# Protein abundance in human fibroblasts, pooled across mock and cytomegalovirus infections (1 to 412 of 6597)

Human fibroblasts were either mock-infected or infected with human cytomegalovirus (HCMV), including viral deletion mutants, and whole-cell proteins were measured. The values here pool all of these conditions, so they describe a mixture of uninfected and infected cells, not any single state. HCMV degrades the host protein DMXL1, which helps acidify lysosomes, by means of its small US33A protein. This inhibits lysosomal acidification and autophagy and delays formation of the viral assembly compartment.

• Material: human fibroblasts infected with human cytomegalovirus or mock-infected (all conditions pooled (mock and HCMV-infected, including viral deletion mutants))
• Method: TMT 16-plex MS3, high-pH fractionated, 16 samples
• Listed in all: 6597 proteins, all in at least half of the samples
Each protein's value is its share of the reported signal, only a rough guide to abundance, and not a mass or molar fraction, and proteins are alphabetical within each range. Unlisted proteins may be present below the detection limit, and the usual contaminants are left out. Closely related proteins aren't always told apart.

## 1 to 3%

| Symbol | Name |
| --- | --- |
| AHNAK | Neuroblast differentiation-associated protein AHNAK |

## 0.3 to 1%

| Symbol | Protein |
| --- | --- |
| DYNC1H1 | Cytoplasmic dynein 1 heavy chain 1 |
| EEF2 | Elongation factor 2 |
| ENO1 | Alpha-enolase |
| FLNA | Filamin-A |
| GAPDH | Glyceraldehyde-3-phosphate dehydrogenase |
| HSP90AA1 | Heat shock protein HSP 90-alpha |
| HSPA5 | Endoplasmic reticulum chaperone BiP |
| HSPA8 | Heat shock cognate 71 kDa protein |
| MYH9 | Myosin-9 |
| PKM | Pyruvate kinase PKM |
| PLEC | Plectin |
| VIM | Vimentin |

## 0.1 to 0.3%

| Gene | Protein name | Organism |
| --- | --- | --- |
| AARS1 | Alanine--tRNA ligase, cytoplasmic | Homo sapiens |
| ACLY | ATP-citrate synthase | Homo sapiens |
| ACTN1 | Alpha-actinin-1 | Homo sapiens |
| ACTN4 | Alpha-actinin-4 | Homo sapiens |
| ALDOA | Fructose-bisphosphate aldolase A | Homo sapiens |
| ANXA2 | Annexin A2 | Homo sapiens |
| ANXA5 | Annexin A5 | Homo sapiens |
| ANXA6 | Annexin A6 | Homo sapiens |
| ATP5F1A | ATP synthase F(1) complex subunit alpha, mitochondrial | Homo sapiens |
| ATP5F1B | ATP synthase F(1) complex subunit beta, mitochondrial | Homo sapiens |
| CALR | Calreticulin | Homo sapiens |
| CANX | Calnexin | Homo sapiens |
| CAP1 | Adenylyl cyclase-associated protein 1 | Homo sapiens |
| CCT2 | T-complex protein 1 subunit beta | Homo sapiens |
| CCT3 | T-complex protein 1 subunit gamma | Homo sapiens |
| CCT4 | T-complex protein 1 subunit delta | Homo sapiens |
| CCT5 | T-complex protein 1 subunit epsilon | Homo sapiens |
| CCT6A | T-complex protein 1 subunit zeta | Homo sapiens |
| CCT7 | T-complex protein 1 subunit eta | Homo sapiens |
| CCT8 | T-complex protein 1 subunit theta | Homo sapiens |
| CKAP4 | Cytoskeleton-associated protein 4 | Homo sapiens |
| CLTC | Clathrin heavy chain 1 | Homo sapiens |
| COL6A3 | Collagen alpha-3(VI) chain | Homo sapiens |
| COPA | Coatomer subunit alpha | Homo sapiens |
| DDX3X | ATP-dependent RNA helicase DDX3X | Homo sapiens |
| DHX9 | ATP-dependent RNA helicase A | Homo sapiens |
| EEF1A1 | Elongation factor 1-alpha 1 | Homo sapiens |
| EEF1A2 | Elongation factor 1-alpha 2 | Homo sapiens |
| EEF1G | Elongation factor 1-gamma | Homo sapiens |
| EIF3A | Eukaryotic translation initiation factor 3 subunit A | Homo sapiens |
| EIF4G1 | Eukaryotic translation initiation factor 4 gamma 1 | Homo sapiens |
| EPRS1 | Bifunctional glutamate/proline--tRNA ligase | Homo sapiens |
| FASN | Fatty acid synthase | Homo sapiens |
| FKBP4 | Peptidyl-prolyl cis-trans isomerase FKBP4 | Homo sapiens |
| FLNB | Filamin-B | Homo sapiens |
| FN1 | Fibronectin | Homo sapiens |
| GARS1 | Glycine--tRNA ligase | Homo sapiens |
| GCN1 | Stalled ribosome sensor GCN1 | Homo sapiens |
| GSN | Gelsolin | Homo sapiens |
| H2BC18 | Histone H2B type 2-F | Homo sapiens |
| HADHA | Trifunctional enzyme subunit alpha, mitochondrial | Homo sapiens |
| HDLBP | Vigilin | Homo sapiens |
| HNRNPK | Heterogeneous nuclear ribonucleoprotein K | Homo sapiens |
| HNRNPM | Heterogeneous nuclear ribonucleoprotein M | Homo sapiens |
| HNRNPU | Heterogeneous nuclear ribonucleoprotein U | Homo sapiens |
| HSP90AB1 | Heat shock protein HSP 90-beta | Homo sapiens |
| HSP90B1 | Endoplasmin | Homo sapiens |
| HSPA1B | Heat shock 70 kDa protein 1B | Homo sapiens |
| HSPA4 | Heat shock 70 kDa protein 4 | Homo sapiens |
| HSPA9 | Stress-70 protein, mitochondrial | Homo sapiens |
| HSPD1 | 60 kDa heat shock protein, mitochondrial | Homo sapiens |
| HSPH1 | Heat shock protein 105 kDa | Homo sapiens |
| HYOU1 | Hypoxia up-regulated protein 1 | Homo sapiens |
| IARS1 | Isoleucine--tRNA ligase, cytoplasmic | Homo sapiens |
| ILF3 | Interleukin enhancer-binding factor 3 | Homo sapiens |
| IQGAP1 | Ras GTPase-activating-like protein IQGAP1 | Homo sapiens |
| LARS1 | Leucine--tRNA ligase, cytoplasmic | Homo sapiens |
| LDHA | L-lactate dehydrogenase A chain | Homo sapiens |
| LDHB | L-lactate dehydrogenase B chain | Homo sapiens |
| LGALS1 | Galectin-1 | Homo sapiens |
| LMNA | Prelamin-A/C | Homo sapiens |
| LRPPRC | Leucine-rich PPR motif-containing protein, mitochondrial | Homo sapiens |
| MACF1 | Microtubule-actin cross-linking factor 1, isoforms 1/2/3/4/5 | Homo sapiens |
| MAP1B | Microtubule-associated protein 1B | Homo sapiens |
| MAP4 | Microtubule-associated protein 4 | Homo sapiens |
| MCP | Major capsid protein | Human cytomegalovirus |
| MDH2 | Malate dehydrogenase, mitochondrial | Homo sapiens |
| MSN | Moesin | Homo sapiens |
| MTHFD1 | C-1-tetrahydrofolate synthase, cytoplasmic | Homo sapiens |
| MYH10 | Myosin-10 | Homo sapiens |
| MYOF | Myoferlin | Homo sapiens |
| NCL | Nucleolin | Homo sapiens |
| NME2 | Nucleoside diphosphate kinase B | Homo sapiens |
| NPM1 | Nucleophosmin | Homo sapiens |
| P4HB | Protein disulfide-isomerase | Homo sapiens |
| PDIA3 | Protein disulfide-isomerase A3 | Homo sapiens |
| PDIA4 | Protein disulfide-isomerase A4 | Homo sapiens |
| PFN1 | Profilin-1 | Homo sapiens |
| PGK1 | Phosphoglycerate kinase 1 | Homo sapiens |
| POTEE | POTE ankyrin domain family member E | Homo sapiens |
| PPIA | Peptidyl-prolyl cis-trans isomerase A | Homo sapiens |
| PRDX1 | Peroxiredoxin-1 | Homo sapiens |
| PRKDC | DNA-dependent protein kinase catalytic subunit | Homo sapiens |
| PSMC3 | 26S proteasome regulatory subunit 6A | Homo sapiens |
| PSMD1 | 26S proteasome non-ATPase regulatory subunit 1 | Homo sapiens |
| PSMD2 | 26S proteasome non-ATPase regulatory subunit 2 | Homo sapiens |
| RANBP2 | E3 SUMO-protein ligase RanBP2 | Homo sapiens |
| RDX | Radixin | Homo sapiens |
| RPL3 | Large ribosomal subunit protein uL3 | Homo sapiens |
| RPL4 | Large ribosomal subunit protein uL4 | Homo sapiens |
| RPN1 | Dolichyl-diphosphooligosaccharide--protein glycosyltransferase subunit 1 | Homo sapiens |
| RPS2 | Small ribosomal subunit protein uS5 | Homo sapiens |
| RPS3 | Small ribosomal subunit protein uS3 | Homo sapiens |
| RRBP1 | Ribosome-binding protein 1 | Homo sapiens |
| SERPINH1 | Serpin H1 | Homo sapiens |
| SND1 | Staphylococcal nuclease domain-containing protein 1 | Homo sapiens |
| SNRNP200 | U5 small nuclear ribonucleoprotein 200 kDa helicase | Homo sapiens |
| SPTAN1 | Spectrin alpha chain, non-erythrocytic 1 | Homo sapiens |
| SPTBN1 | Spectrin beta chain, non-erythrocytic 1 | Homo sapiens |
| STIP1 | Stress-induced-phosphoprotein 1 | Homo sapiens |
| TARS1 | Threonine--tRNA ligase 1, cytoplasmic | Homo sapiens |
| TCP1 | T-complex protein 1 subunit alpha | Homo sapiens |
| TKT | Transketolase | Homo sapiens |
| TLN1 | Talin-1 | Homo sapiens |
| TPI1 | Triosephosphate isomerase | Homo sapiens |
| TUBA1A | Tubulin alpha-1A chain | Homo sapiens |
| TUBB3 | Tubulin beta-3 chain | Homo sapiens |
| TUBB4B | Tubulin beta-4B chain | Homo sapiens |
| TXN | Thioredoxin | Homo sapiens |
| UBA1 | Ubiquitin-like modifier-activating enzyme 1 | Homo sapiens |
| UL83 | 65 kDa phosphoprotein | Human cytomegalovirus |
| VCL | Vinculin | Homo sapiens |
| VCP | Transitional endoplasmic reticulum ATPase | Homo sapiens |
| XRCC5 | X-ray repair cross-complementing protein 5 | Homo sapiens |
| XRCC6 | X-ray repair cross-complementing protein 6 | Homo sapiens |
| YARS1 | Tyrosine--tRNA ligase, cytoplasmic | Homo sapiens |
| YWHAE | 14-3-3 protein epsilon | Homo sapiens |

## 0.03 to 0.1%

| Gene | Name | Matched species |
| --- | --- | --- |
| ACO2 | Aconitate hydratase, mitochondrial | Homo sapiens |
| ACTB | Actin, cytoplasmic 1 | Homo sapiens |
| ADH5 | Alcohol dehydrogenase class-3 | Homo sapiens |
| AHCY | Adenosylhomocysteinase | Homo sapiens |
| AHSA1 | Activator of 90 kDa heat shock protein ATPase homolog 1 | Homo sapiens |
| ANPEP | Aminopeptidase N | Homo sapiens |
| ANXA1 | Annexin A1 | Homo sapiens |
| ANXA4 | Annexin A4 | Homo sapiens |
| AP2B1 | AP-2 complex subunit beta | Homo sapiens |
| ARCN1 | Coatomer subunit delta | Homo sapiens |
| ARHGDIA | Rho GDP-dissociation inhibitor 1 | Homo sapiens |
| ASNS | Asparagine synthetase [glutamine-hydrolyzing] | Homo sapiens |
| ATIC | Bifunctional purine biosynthesis protein ATIC | Homo sapiens |
| ATP2A2 | Sarcoplasmic/endoplasmic reticulum calcium ATPase 2 | Homo sapiens |
| ATP5PD | ATP synthase peripheral stalk subunit d, mitochondrial | Homo sapiens |
| BASP1 | Brain acid soluble protein 1 | Homo sapiens |
| CACYBP | Calcyclin-binding protein | Homo sapiens |
| CAD | Multifunctional protein CAD | Homo sapiens |
| CALD1 | Caldesmon | Homo sapiens |
| CALU | Calumenin | Homo sapiens |
| CAND1 | Cullin-associated NEDD8-dissociated protein 1 | Homo sapiens |
| CARS1 | Cysteine--tRNA ligase, cytoplasmic | Homo sapiens |
| CAST | Calpastatin | Homo sapiens |
| CAVIN1 | Caveolae-associated protein 1 | Homo sapiens |
| CBR1 | Carbonyl reductase [NADPH] 1 | Homo sapiens |
| CFL1 | Cofilin-1 | Homo sapiens |
| CFL2 | Cofilin-2 | Homo sapiens |
| CKAP5 | Cytoskeleton-associated protein 5 | Homo sapiens |
| CLIC1 | Chloride intracellular channel protein 1 | Homo sapiens |
| CLIC4 | Chloride intracellular channel protein 4 | Homo sapiens |
| CNDP2 | Cytosolic non-specific dipeptidase | Homo sapiens |
| COL6A1 | Collagen alpha-1(VI) chain | Homo sapiens |
| COPB1 | Coatomer subunit beta | Homo sapiens |
| COPB2 | Coatomer subunit beta' | Homo sapiens |
| COPG1 | Coatomer subunit gamma-1 | Homo sapiens |
| CORO1C | Coronin-1C | Homo sapiens |
| CSDE1 | Cold shock domain-containing protein E1 | Homo sapiens |
| CSE1L | Exportin-2 | Homo sapiens |
| CSPG4 | Chondroitin sulfate proteoglycan 4 | Homo sapiens |
| CTSD | Cathepsin D | Homo sapiens |
| DBP | Major DNA-binding protein | Human cytomegalovirus |
| DCTN1 | Dynactin subunit 1 | Homo sapiens |
| DDB1 | DNA damage-binding protein 1 | Homo sapiens |
| DDX1 | ATP-dependent RNA helicase DDX1 | Homo sapiens |
| DDX17 | Probable ATP-dependent RNA helicase DDX17 | Homo sapiens |
| DDX21 | Nucleolar RNA helicase 2 | Homo sapiens |
| DDX39B | Spliceosome RNA helicase DDX39B | Homo sapiens |
| DDX5 | Probable ATP-dependent RNA helicase DDX5 | Homo sapiens |
| DIAPH1 | Protein diaphanous homolog 1 | Homo sapiens |
| DNAJA2 | DnaJ homolog subfamily A member 2 | Homo sapiens |
| DPYSL2 | Dihydropyrimidinase-related protein 2 | Homo sapiens |
| DPYSL3 | Dihydropyrimidinase-related protein 3 | Homo sapiens |
| DST | Dystonin | Homo sapiens |
| DSTN | Destrin | Homo sapiens |
| DYNC1LI1 | Cytoplasmic dynein 1 light intermediate chain 1 | Homo sapiens |
| EEA1 | Early endosome antigen 1 | Homo sapiens |
| EEF1B2 | Elongation factor 1-beta | Homo sapiens |
| EEF1D | Elongation factor 1-delta | Homo sapiens |
| EFTUD2 | 116 kDa U5 small nuclear ribonucleoprotein component | Homo sapiens |
| EHD2 | EH domain-containing protein 2 | Homo sapiens |
| EIF2S2 | Eukaryotic translation initiation factor 2 subunit 2 | Homo sapiens |
| EIF3B | Eukaryotic translation initiation factor 3 subunit B | Homo sapiens |
| EIF3CL | Eukaryotic translation initiation factor 3 subunit C-like protein | Homo sapiens |
| EIF3D | Eukaryotic translation initiation factor 3 subunit D | Homo sapiens |
| EIF3L | Eukaryotic translation initiation factor 3 subunit L | Homo sapiens |
| EIF4A1 | Eukaryotic initiation factor 4A-I | Homo sapiens |
| EIF4A2 | Eukaryotic initiation factor 4A-II | Homo sapiens |
| EIF4G2 | Eukaryotic translation initiation factor 4 gamma 2 | Homo sapiens |
| EIF5 | Eukaryotic translation initiation factor 5 | Homo sapiens |
| EIF5B | Eukaryotic translation initiation factor 5B | Homo sapiens |
| ENO2 | Gamma-enolase | Homo sapiens |
| ENO3 | Beta-enolase | Homo sapiens |
| ERP29 | Endoplasmic reticulum resident protein 29 | Homo sapiens |
| ETF1 | Eukaryotic peptide chain release factor subunit 1 | Homo sapiens |
| EZR | Ezrin | Homo sapiens |
| FH | Fumarate hydratase, mitochondrial | Homo sapiens |
| FLII | Protein flightless-1 homolog | Homo sapiens |
| FSCN1 | Fascin | Homo sapiens |
| G6PD | Glucose-6-phosphate 1-dehydrogenase | Homo sapiens |
| GANAB | Neutral alpha-glucosidase AB | Homo sapiens |
| GART | Trifunctional purine biosynthetic protein adenosine-3 | Homo sapiens |
| GDI1 | Rab GDP dissociation inhibitor alpha | Homo sapiens |
| GDI2 | Rab GDP dissociation inhibitor beta | Homo sapiens |
| GFPT1 | Glutamine--fructose-6-phosphate aminotransferase [isomerizing] 1 | Homo sapiens |
| GLUD1 | Glutamate dehydrogenase 1, mitochondrial | Homo sapiens |
| GMPS | GMP synthase [glutamine-hydrolyzing] | Homo sapiens |
| GOLGA4 | Golgin subfamily A member 4 | Homo sapiens |
| GOLGB1 | Golgin subfamily B member 1 | Homo sapiens |
| GOT2 | Aspartate aminotransferase, mitochondrial | Homo sapiens |
| GPI | Glucose-6-phosphate isomerase | Homo sapiens |
| GSPT1 | Eukaryotic peptide chain release factor GTP-binding subunit ERF3A | Homo sapiens |
| GSTO1 | Glutathione S-transferase omega-1 | Homo sapiens |
| GSTP1 | Glutathione S-transferase P | Homo sapiens |
| H2AX | Histone H2AX | Homo sapiens |
| H4C1 | Histone H4 | Homo sapiens |
| HADHB | Trifunctional enzyme subunit beta, mitochondrial | Homo sapiens |
| HK1 | Hexokinase-1 | Homo sapiens |
| HMGB1 | High mobility group protein B1 | Homo sapiens |
| HNRNPA1 | Heterogeneous nuclear ribonucleoprotein A1 | Homo sapiens |
| HNRNPA2B1 | Heterogeneous nuclear ribonucleoproteins A2/B1 | Homo sapiens |
| HNRNPA3 | Heterogeneous nuclear ribonucleoprotein A3 | Homo sapiens |
| HNRNPC | Heterogeneous nuclear ribonucleoproteins C1/C2 | Homo sapiens |
| HNRNPD | Heterogeneous nuclear ribonucleoprotein D0 | Homo sapiens |
| HNRNPDL | Heterogeneous nuclear ribonucleoprotein D-like | Homo sapiens |
| HNRNPL | Heterogeneous nuclear ribonucleoprotein L | Homo sapiens |
| HNRNPR | Heterogeneous nuclear ribonucleoprotein R | Homo sapiens |
| HNRNPUL2 | Heterogeneous nuclear ribonucleoprotein U-like protein 2 | Homo sapiens |
| HSD17B4 | Peroxisomal multifunctional enzyme type 2 | Homo sapiens |
| HSPB1 | Heat shock protein beta-1 | Homo sapiens |
| HSPE1 | 10 kDa heat shock protein, mitochondrial | Homo sapiens |
| HUWE1 | E3 ubiquitin-protein ligase HUWE1 | Homo sapiens |
| IDH1 | Isocitrate dehydrogenase [NADP] cytoplasmic | Homo sapiens |
| IGF2R | Cation-independent mannose-6-phosphate receptor | Homo sapiens |
| IMMT | MICOS complex subunit MIC60 | Homo sapiens |
| IPO5 | Importin-5 | Homo sapiens |
| IRS1 | Protein IRS1 | Human cytomegalovirus |
| ITGB1 | Integrin beta-1 | Homo sapiens |
| KHSRP | Far upstream element-binding protein 2 | Homo sapiens |
| KIF5B | Kinesin-1 heavy chain | Homo sapiens |
| KPNB1 | Importin subunit beta-1 | Homo sapiens |
| KTN1 | Kinectin | Homo sapiens |
| LAP3 | Cytosol aminopeptidase | Homo sapiens |
| LASP1 | LIM and SH3 domain protein 1 | Homo sapiens |
| LMNB2 | Lamin-B2 | Homo sapiens |
| LONP1 | Lon protease homolog, mitochondrial | Homo sapiens |
| LRRC59 | Leucine-rich repeat-containing protein 59 | Homo sapiens |
| MANF | Mesencephalic astrocyte-derived neurotrophic factor | Homo sapiens |
| MAP1A | Microtubule-associated protein 1A | Homo sapiens |
| MARS1 | Methionine--tRNA ligase, cytoplasmic | Homo sapiens |
| MATR3 | Matrin-3 | Homo sapiens |
| MDH1 | Malate dehydrogenase, cytoplasmic | Homo sapiens |
| ME1 | NADP-dependent malic enzyme | Homo sapiens |
| MKI67 | Proliferation marker protein Ki-67 | Homo sapiens |
| MVP | Major vault protein | Homo sapiens |
| MYL6 | Myosin light polypeptide 6 | Homo sapiens |
| MYO1C | Unconventional myosin-Ic | Homo sapiens |
| NAA15 | N-alpha-acetyltransferase 15, NatA auxiliary subunit | Homo sapiens |
| NAMPT | Nicotinamide phosphoribosyltransferase | Homo sapiens |
| NAP1L1 | Nucleosome assembly protein 1-like 1 | Homo sapiens |
| NARS1 | Asparagine--tRNA ligase, cytoplasmic | Homo sapiens |
| NASP | Nuclear autoantigenic sperm protein | Homo sapiens |
| NES | Nestin | Homo sapiens |
| NIBAN1 | Protein Niban 1 | Homo sapiens |
| NOMO2 | BOS complex subunit NOMO2 | Homo sapiens |
| NONO | Non-POU domain-containing octamer-binding protein | Homo sapiens |
| NPEPPS | Puromycin-sensitive aminopeptidase | Homo sapiens |
| NQO1 | NAD(P)H dehydrogenase [quinone] 1 | Homo sapiens |
| NSF | Vesicle-fusing ATPase | Homo sapiens |
| NUDC | Nuclear migration protein nudC | Homo sapiens |
| NUMA1 | Nuclear mitotic apparatus protein 1 | Homo sapiens |
| PA2G4 | Proliferation-associated protein 2G4 | Homo sapiens |
| PABPC1 | Polyadenylate-binding protein 1 | Homo sapiens |
| PABPC4 | Polyadenylate-binding protein 4 | Homo sapiens |
| PARK7 | Parkinson disease protein 7 | Homo sapiens |
| PARP1 | Poly [ADP-ribose] polymerase 1 | Homo sapiens |
| PDCD11 | Protein RRP5 homolog | Homo sapiens |
| PDCD6IP | Programmed cell death 6-interacting protein | Homo sapiens |
| PDIA6 | Protein disulfide-isomerase A6 | Homo sapiens |
| PFKP | ATP-dependent 6-phosphofructokinase, platelet type | Homo sapiens |
| PGAM1 | Phosphoglycerate mutase 1 | Homo sapiens |
| PGD | 6-phosphogluconate dehydrogenase, decarboxylating | Homo sapiens |
| PHB1 | Prohibitin 1 | Homo sapiens |
| PHGDH | D-3-phosphoglycerate dehydrogenase | Homo sapiens |
| PLIN3 | Perilipin-3 | Homo sapiens |
| PLS3 | Plastin-3 | Homo sapiens |
| PPIB | Peptidyl-prolyl cis-trans isomerase B | Homo sapiens |
| PPP1CA | Serine/threonine-protein phosphatase PP1-alpha catalytic subunit | Homo sapiens |
| PPP2R1A | Serine/threonine-protein phosphatase 2A 65 kDa regulatory subunit A alpha isoform | Homo sapiens |
| PRDX2 | Peroxiredoxin-2 | Homo sapiens |
| PRDX5 | Peroxiredoxin-5, mitochondrial | Homo sapiens |
| PRDX6 | Peroxiredoxin-6 | Homo sapiens |
| PRKCSH | Glucosidase 2 subunit beta | Homo sapiens |
| PRPF8 | Pre-mRNA-processing-splicing factor 8 | Homo sapiens |
| PRRC2C | Protein PRRC2C | Homo sapiens |
| PSMA1 | Proteasome subunit alpha type-1 | Homo sapiens |
| PSMA4 | Proteasome subunit alpha type-4 | Homo sapiens |
| PSMA6 | Proteasome subunit alpha type-6 | Homo sapiens |
| PSMC1 | 26S proteasome regulatory subunit 4 | Homo sapiens |
| PSMC2 | 26S proteasome regulatory subunit 7 | Homo sapiens |
| PSMC4 | 26S proteasome regulatory subunit 6B | Homo sapiens |
| PSMC5 | 26S proteasome regulatory subunit 8 | Homo sapiens |
| PSMC6 | 26S proteasome regulatory subunit 10B | Homo sapiens |
| PSMD11 | 26S proteasome non-ATPase regulatory subunit 11 | Homo sapiens |
| PSMD12 | 26S proteasome non-ATPase regulatory subunit 12 | Homo sapiens |
| PTBP1 | Polypyrimidine tract-binding protein 1 | Homo sapiens |
| PYGB | Glycogen phosphorylase, brain form | Homo sapiens |
| RAB7A | Ras-related protein Rab-7a | Homo sapiens |
| RACK1 | Small ribosomal subunit protein RACK1 | Homo sapiens |
| RAN | GTP-binding nuclear protein Ran | Homo sapiens |
| RARS1 | Arginine--tRNA ligase, cytoplasmic | Homo sapiens |
| RCN1 | Reticulocalbin-1 | Homo sapiens |
| RPL10 | Large ribosomal subunit protein uL16 | Homo sapiens |
| RPL10A | Large ribosomal subunit protein uL1 | Homo sapiens |
| RPL11 | Large ribosomal subunit protein uL5 | Homo sapiens |
| RPL13 | Large ribosomal subunit protein eL13 | Homo sapiens |
| RPL13A | Large ribosomal subunit protein uL13 | Homo sapiens |
| RPL14 | Large ribosomal subunit protein eL14 | Homo sapiens |
| RPL17 | Large ribosomal subunit protein uL22 | Homo sapiens |
| RPL18A | Large ribosomal subunit protein eL20 | Homo sapiens |
| RPL21 | Large ribosomal subunit protein eL21 | Homo sapiens |
| RPL23 | Large ribosomal subunit protein uL14 | Homo sapiens |
| RPL23A | Large ribosomal subunit protein uL23 | Homo sapiens |
| RPL24 | Large ribosomal subunit protein eL24 | Homo sapiens |
| RPL31 | Large ribosomal subunit protein eL31 | Homo sapiens |
| RPL32 | Large ribosomal subunit protein eL32 | Homo sapiens |
| RPL35A | Large ribosomal subunit protein eL33 | Homo sapiens |
| RPL5 | Large ribosomal subunit protein uL18 | Homo sapiens |
| RPL6 | Large ribosomal subunit protein eL6 | Homo sapiens |
| RPL7 | Large ribosomal subunit protein uL30 | Homo sapiens |
| RPL7A | Large ribosomal subunit protein eL8 | Homo sapiens |
| RPL8 | Large ribosomal subunit protein uL2 | Homo sapiens |
| RPL9 | Large ribosomal subunit protein uL6 | Homo sapiens |
| RPLP0 | Large ribosomal subunit protein uL10 | Homo sapiens |
| RPS10 | Small ribosomal subunit protein eS10 | Homo sapiens |
| RPS11 | Small ribosomal subunit protein uS17 | Homo sapiens |
| RPS12 | Small ribosomal subunit protein eS12 | Homo sapiens |
| RPS16 | Small ribosomal subunit protein uS9 | Homo sapiens |
| RPS17 | Small ribosomal subunit protein eS17 | Homo sapiens |
| RPS18 | Small ribosomal subunit protein uS13 | Homo sapiens |
| RPS19 | Small ribosomal subunit protein eS19 | Homo sapiens |
| RPS23 | Small ribosomal subunit protein uS12 | Homo sapiens |
| RPS27A | Ubiquitin-ribosomal protein eS31 fusion protein | Homo sapiens |
| RPS3A | Small ribosomal subunit protein eS1 | Homo sapiens |
| RPS6 | Small ribosomal subunit protein eS6 | Homo sapiens |
| RPS7 | Small ribosomal subunit protein eS7 | Homo sapiens |
| RPS8 | Small ribosomal subunit protein eS8 | Homo sapiens |
| RPS9 | Small ribosomal subunit protein uS4 | Homo sapiens |
| RPSA | Small ribosomal subunit protein uS2 | Homo sapiens |
| RTCB | RNA-splicing ligase RtcB homolog | Homo sapiens |
| RUVBL1 | RuvB-like 1 | Homo sapiens |
| SARS1 | Serine--tRNA ligase, cytoplasmic | Homo sapiens |
| SEC31A | Protein transport protein Sec31A | Homo sapiens |
| SEPTIN2 | Septin-2 | Homo sapiens |
| SEPTIN9 | Septin-9 | Homo sapiens |
| SERBP1 | SERPINE1 mRNA-binding protein 1 | Homo sapiens |
| SF3B1 | Splicing factor 3B subunit 1 | Homo sapiens |
| SF3B3 | Splicing factor 3B subunit 3 | Homo sapiens |
| SFPQ | Splicing factor, proline- and glutamine-rich | Homo sapiens |
| SHMT2 | Serine hydroxymethyltransferase, mitochondrial | Homo sapiens |
| SLC25A4 | ADP/ATP translocase 1 | Homo sapiens |
| SLC3A2 | Amino acid transporter heavy chain SLC3A2 | Homo sapiens |
| SRP54 | Signal recognition particle subunit SRP54 | Homo sapiens |
| SSB | Lupus La protein | Homo sapiens |
| ST13 | Hsc70-interacting protein | Homo sapiens |
| SUPT16H | FACT complex subunit SPT16 | Homo sapiens |
| SYNCRIP | Heterogeneous nuclear ribonucleoprotein Q | Homo sapiens |
| TAGLN | Transgelin | Homo sapiens |
| TAGLN2 | Transgelin-2 | Homo sapiens |
| TALDO1 | Transaldolase | Homo sapiens |
| TFRC | Transferrin receptor protein 1 | Homo sapiens |
| TOP1 | DNA topoisomerase 1 | Homo sapiens |
| TOP2B | DNA topoisomerase 2-beta | Homo sapiens |
| TPM3 | Tropomyosin alpha-3 chain | Homo sapiens |
| TPP2 | Tripeptidyl-peptidase 2 | Homo sapiens |
| TPR | Nucleoprotein TPR | Homo sapiens |
| TPT1 | Translationally-controlled tumor protein | Homo sapiens |
| TRIM28 | Transcription intermediary factor 1-beta | Homo sapiens |
| TUBB | Tubulin beta chain | Homo sapiens |
| TUBB6 | Tubulin beta-6 chain | Homo sapiens |
| TUFM | Elongation factor Tu, mitochondrial | Homo sapiens |
| TXNDC5 | Thioredoxin domain-containing protein 5 | Homo sapiens |
| UBR4 | E3 ubiquitin-protein ligase UBR4 | Homo sapiens |
| UCHL1 | Ubiquitin carboxyl-terminal hydrolase isozyme L1 | Homo sapiens |
| UGDH | UDP-glucose 6-dehydrogenase | Homo sapiens |
| UGGT1 | UDP-glucose:glycoprotein glucosyltransferase 1 | Homo sapiens |
| UGP2 | UTP--glucose-1-phosphate uridylyltransferase | Homo sapiens |
| UL122 | Viral transcription factor IE2 | Human cytomegalovirus |
| UPF1 | Regulator of nonsense transcripts 1 | Homo sapiens |
| US22 | Tegument protein US22 | Human cytomegalovirus |
| USO1 | General vesicular transport factor p115 | Homo sapiens |
| USP14 | Ubiquitin carboxyl-terminal hydrolase 14 | Homo sapiens |
| USP5 | Ubiquitin carboxyl-terminal hydrolase 5 | Homo sapiens |
| USP7 | Ubiquitin carboxyl-terminal hydrolase 7 | Homo sapiens |
| UTRN | Utrophin | Homo sapiens |
| VDAC1 | Non-selective voltage-gated ion channel VDAC1 | Homo sapiens |
| VDAC2 | Non-selective voltage-gated ion channel VDAC2 | Homo sapiens |
| WARS1 | Tryptophan--tRNA ligase, cytoplasmic | Homo sapiens |
| WDR1 | WD repeat-containing protein 1 | Homo sapiens |
| XPO1 | Exportin-1 | Homo sapiens |
| YWHAB | 14-3-3 protein beta/alpha | Homo sapiens |
| YWHAQ | 14-3-3 protein theta | Homo sapiens |
| YWHAZ | 14-3-3 protein zeta/delta | Homo sapiens |

Values are each protein's share of the total measured protein signal, not absolute amounts. The most abundant proteins are typical of cultured fibroblasts: large cytoskeletal and adhesion proteins such as AHNAK, plectin, non-muscle myosin-9, filamin-A, vimentin and vinculin, with collagen VI and fibronectin from the extracellular matrix, plus chaperones and glycolytic enzymes. The viral tegument phosphoprotein pp65 (UL83) ranks among the most abundant proteins. Because infected and uninfected cells are pooled, viral proteins and infection-induced host proteins are diluted relative to a fully infected culture.